== Golgi-targeted Mgat2-TurboID versus cytosolic V5-TurboID labeling from the fat body in hemolymph of uninjured Drosophila melanogaster larvae ==

The larval fat body expressed either TurboID fused to the Golgi glycosylation enzyme Mgat2 or an untargeted V5-TurboID found in the cytosol and nucleus, which the study nonetheless also detected in hemolymph by an unclear route. Proteins biotinylated in biotin-fed larvae were pulled down from cell-free hemolymph. These larvae had no wing disc injury. The comparison picks out proteins labeled on the secretory route.

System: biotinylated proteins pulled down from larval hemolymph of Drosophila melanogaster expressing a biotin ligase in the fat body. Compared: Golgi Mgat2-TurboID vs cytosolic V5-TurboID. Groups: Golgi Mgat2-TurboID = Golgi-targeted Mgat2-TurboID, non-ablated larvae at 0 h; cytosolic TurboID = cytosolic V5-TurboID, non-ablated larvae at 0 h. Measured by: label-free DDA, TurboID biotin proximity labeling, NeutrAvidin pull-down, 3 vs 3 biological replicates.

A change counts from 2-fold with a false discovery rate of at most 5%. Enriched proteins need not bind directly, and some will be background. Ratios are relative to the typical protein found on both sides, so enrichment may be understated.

Of 242 proteins tested, 75 were enriched.

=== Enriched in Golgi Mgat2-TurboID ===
gene	protein	factor	replicates agreeing
IM33	Immune induced molecule 33, isoform A	1200×	3/3
CG43742	Peptidase S1 domain-containing protein	890×	3/3
Ance-4	Ance-4, isoform A	530×	3/3
CG9691	CG9691, isoform A	490×	3/3
Pdi	Protein disulfide-isomerase	480×	3/3
CG5390-RA	CG5390, isoform A	470×	3/3
Idgf4	Chitinase-like protein Idgf4	410×	3/3
CG1672	Phospholipase A2	410×	3/3
Fer1HCH	Ferritin heavy chain	400×	3/3
LanA	Laminin subunit alpha	310×	3/3
Lsp2	Larval serum protein 2, isoform B	260×	3/3
Fer2LCH	Ferritin	230×	3/3
Dmel\CG2233	GH20802p	210×	3/3
cv-d	Crossveinless d	210×	3/3
ERp60	Protein disulfide-isomerase	180×	3/3
Tep2	CD109 antigen	160×	3/3
Nplp2	Neuropeptide-like 2, isoform C	140×	3/3
Lsp1alpha	Larval serum protein 1 alpha chain	130×	3/3
Lsp1beta	Larval serum protein 1 beta, isoform B	110×	3/3
vir-1	FI07211p	92×	3/3
teq	Tequila, isoform G	90×	3/3
Nepl6	LP16634p	90×	3/3
Lsp1gamma	Larval serum protein 1 gamma chain	88×	3/3
Cpr49Ac	Cuticular protein 49Ac, isoform C	75×	3/3
Npc2g	Niemann-Pick type C-2g, isoform A	74×	3/3
Obp99b	GEO09079p1	58×	3/3
CG5080	CG5080, isoform A	56×	3/3
Spn88Eb	CG6687 protein	53×	3/3
GNBP3	Gram-negative bacteria-binding protein 3	36×	3/3
Spn42Da	Serpin 4	34×	3/3
CG2444	CG2444, isoform A	33×	3/3
CG4408	CG4408, isoform A	32×	3/3
Tep4	Thioester-containing protein 4, isoform C	32×	3/3
Obp99c	GEO07291p1	30×	3/3
Apoltp	Apolipoprotein lipid transfer particle	29×	3/3
Arlr	Endoribonuclease Arlr	25×	3/3
CG11951	Aminopeptidase	25×	3/3
apolpp	Apolipophorins	24×	3/3
DNaseII	Deoxyribonuclease II	16×	3/3
Dmel\CG3246	FI04421p	15×	3/3
Yp3	Yolk protein 3, isoform B	13×	3/3
Idgf6	Imaginal disk growth factor 6	12×	3/3
Hayan	Serine protease Hayan	12×	3/3
tud	Protein tudor	6.4×	3/3
Tig	Tiggrin, isoform B	5.4×	3/3
Gel	Gelsolin	5.4×	3/3
fon	Fondue, isoform B	3.3×	3/3
Gapdh1	Glyceraldehyde-3-phosphate dehydrogenase 1	2.1×	3/3

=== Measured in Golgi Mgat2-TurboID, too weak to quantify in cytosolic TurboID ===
gene name	protein	replicates detected
NimB2	HL01444p	3/3
TotA	Protein Turandot A	3/3
Dmel\CG16713	RH15675p	3/3
BG:DS00941.11	GH07914p	3/3
cathD	Cathepsin D	3/3
CG9911	CG9911, isoform A	3/3
LManII	Alpha-mannosidase	3/3
bnb	Protein bangles and beads	3/3
Col4a1	Collagen alpha-1(IV) chain	3/3
Obp99a	Odorant-binding protein 99a	3/3
Tsf1	Transferrin 1, isoform A	3/3
LanB2	Laminin subunit gamma-1	3/3
CG30289	Peptidase S1 domain-containing protein	3/3
grass	Serine protease grass	3/3
LanB1	Laminin subunit beta-1	3/3
Idgf2	Chitinase-like protein Idgf2	3/3
CG30091	Peptidase S1 domain-containing protein	3/3
Dmel\CG8738	Phenoloxidase-activating factor 2	3/3
Spn28Dc	Serine protease inhibitor 28Dc	3/3
Nepl15	FI07649p	3/3
nec	GH10112p	3/3
EG:103E12.2	GH18858p	3/3
Sph242	Phenoloxidase-activating factor 2	3/3
SP1029	Aminopeptidase	3/3
Hsc70-3	Heat shock 70-kDa protein cognate 3, isoform E	3/3
trol	Terribly reduced optic lobes, isoform AT	3/3
Nepl10	Neprilysin-like 10	3/3

IM33 leads, followed by a secreted serine peptidase (CG43742) and the peptidase Ance-4, and Pdi and the phospholipase CG1672 are also strongly gained. Both ferritin subunits are strongly gained, and the neprilysin-like peptidases Nepl15 and Nepl10 and the lysosomal alpha-mannosidase LManII were detected only with the Golgi ligase. Yolk protein 3 is a fat body product made mainly in females.